Arabidopsis thaliana HBP1 At1g17100

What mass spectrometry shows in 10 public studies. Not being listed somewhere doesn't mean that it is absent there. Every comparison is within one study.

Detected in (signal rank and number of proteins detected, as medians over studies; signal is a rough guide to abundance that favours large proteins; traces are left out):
seed  no. 320 of 4600 (2 studies, 270 to 370)
leaf  no. 620 of 1700 (5 studies, 320 to 1000)

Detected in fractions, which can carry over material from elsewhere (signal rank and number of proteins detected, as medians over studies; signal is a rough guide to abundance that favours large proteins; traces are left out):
leaf, ammonium sulfate fraction  no. 160 of 1300 (1 study)
leaf apoplast, apoplastic fluid  no. 370 of 1800 (1 study)
leaf apoplast, apoplastic fluid (Arabidopsis thaliana with Albugo laibachii)  no. 430 of 2000 (1 study)
leaf apoplast, apoplastic fluid (Arabidopsis thaliana with Albugo candida)  no. 500 of 2000 (1 study)
seed, monosomes  no. 990 of 6300 (1 study)
seed, polysomes  no. 1400 of 6400 (1 study)

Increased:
Cvi-0 vs Col-0, imbibed seeds, monosomal fraction, in seeds of Arabidopsis thaliana accession Cvi-0 vs seeds of Arabidopsis thaliana accession Col-0: 4.9-fold (n=3)
Cvi-0 vs Col-0, imbibed seeds, polysomal fraction, in seeds of Arabidopsis thaliana accession Cvi-0 vs seeds of Arabidopsis thaliana accession Col-0: 4.4-fold (n=3)

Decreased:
48 h vs 26 h after imbibition, in seeds of Arabidopsis thaliana Col-0: 1.9-fold (n=3)
imbibed (48 h) vs after-ripened seeds, monosomal fraction, in seeds of Arabidopsis thaliana accession Col-0: 3.2-fold (n=3)